Title: Protein YdgA (ydgA) in Escherichia coli

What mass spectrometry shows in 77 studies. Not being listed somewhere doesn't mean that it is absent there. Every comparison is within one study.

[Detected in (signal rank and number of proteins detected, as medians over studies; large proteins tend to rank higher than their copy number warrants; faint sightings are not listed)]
• adhered cells [#96 of 1000 (1 study)]
• biofilm [#180 of 2100 (2 studies, 150 to 210)]
• cultured cells (Escherichia coli with Piromyces finnis) [#290 of 1600 (1 study)]
• cultured cells (Escherichia coli with Escherichia phage hildybeyeler) [#360 of 2400 (1 study)]
• cultured cells (Escherichia coli with Escherichia virus T7) [#400 of 2700 (1 study)]
• cultured cells [#320 of 1600 (64 studies, middle half 250 to 470)]
• cultured cells (Escherichia coli with Eggerthella lenta) [#300 of 1300 (1 study)]
• SNU-C5 cells (Homo sapiens with Escherichia coli) [#5800 of 9100 (1 study)]

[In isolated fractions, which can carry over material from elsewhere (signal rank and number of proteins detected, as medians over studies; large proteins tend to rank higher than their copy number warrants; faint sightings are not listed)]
• cultured cells, membrane vesicles, gradient fraction 5 [#33 of 2000 (1 study)]
• cultured cells, membrane vesicles, gradient fraction 6 [#34 of 2000 (1 study)]
• cultured cells, membrane vesicles, gradient fraction 7 [#40 of 2000 (1 study)]
• cultured cells, membrane vesicles, gradient fraction 4 [#40 of 2000 (1 study)]
• cultured cells, Tris/Triton X-100-soluble fraction [#26 of 820 (1 study)]
• cultured cells, membranes [#38 of 1600 (2 studies, 31 to 44)]
• cultured cells, membrane vesicles, gradient fraction 3 [#49 of 1600 (1 study)]
• cultured cells, 20S particles [#61 of 1100 (1 study)]
• cultured cells, membrane vesicles, gradient fraction 8 [#81 of 2000 (1 study)]
• cultured cells, 40S particles [#70 of 1000 (1 study)]
• cultured cells, 50S ribosomal particles [#83 of 860 (1 study)]
• cultured cells, insoluble fraction [#130 of 2000 (2 studies, 94 to 170)]
• cultured cells, 30S ribosomal particles [#95 of 1000 (1 study)]
• cultured cells, outer membrane [#68 of 400 (1 study)]
• colony biofilm, outer membrane and extracellular matrix [#140 of 610 (1 study)]
• cultured cells, protein aggregates [#360 of 2400 (1 study)]
• cultured cells, inclusion bodies [#280 of 1100 (1 study)]

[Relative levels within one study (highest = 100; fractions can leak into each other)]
• fractions of cultured cells: membrane vesicles, gradient fraction 4 100, membrane vesicles, gradient fraction 5 87, membrane vesicles, gradient fraction 3 83, membrane vesicles, gradient fraction 6 73, down to membrane vesicles 45
• fractions of cultured cells: Tris/Triton X-100-soluble fraction 100, Tris/SDS-soluble fraction 4, Tris-soluble fraction 1

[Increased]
• EPEC-0 infection (2 h) vs uninfected, in human SNU-C5 colorectal cancer cells: 24x (n=2)
• EPEC-1 infection (2 h) vs uninfected, in human SNU-C5 colorectal cancer cells: 130x (n=2)
• EPEC-2 infection (2 h) vs uninfected, in human SNU-C5 colorectal cancer cells: 88x (n=2)
• EPEC-1 TirAA infection (2 h) vs uninfected, in human SNU-C5 colorectal cancer cells: 150x (n=2)

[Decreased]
• 90 min outgrowth vs stationary phase (0 min), in Escherichia coli K-12 cells growing in LB: 1.9x (n=2)
• hfq deletion vs wild type, in Escherichia coli K-12 MG1655 cells grown in Gutnick minimal medium and nitrogen-starved for 24 h: 1.6x (n=3)
• nitroxoline-resistant mutant M10 vs wild type, in Escherichia coli ATCC 25922 grown to early stationary phase in Mueller-Hinton broth: 1.9x (n=4)
• lon E240K suppressor vs rnpA49 parent, both at 30 C, in Escherichia coli K-12 MG1655 cultures: 1.4x (n=2)
• lon E240K suppressor vs rnpA49 parent, both at 40 C, in Escherichia coli K-12 MG1655 cultures: 1.4x (n=2)
• 5x rnpA49 amplification vs rnpA49 parent, both at 30 C, in Escherichia coli K-12 MG1655 cultures: 1.4x (n=2)
• 5x rnpA49 amplification vs rnpA49 parent, both at 40 C, in Escherichia coli K-12 MG1655 cultures: 1.4x (n=2)

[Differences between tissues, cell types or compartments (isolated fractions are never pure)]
• Tris/Triton X-100-soluble fraction vs Tris-soluble fraction, in Escherichia coli K-12 MG1655 cells grown in LB to early stationary phase: 200x higher (n=3)
• Tris/SDS-soluble fraction vs Tris-soluble fraction, in Escherichia coli K-12 MG1655 cells grown in LB to early stationary phase: 5.4x higher (n=3)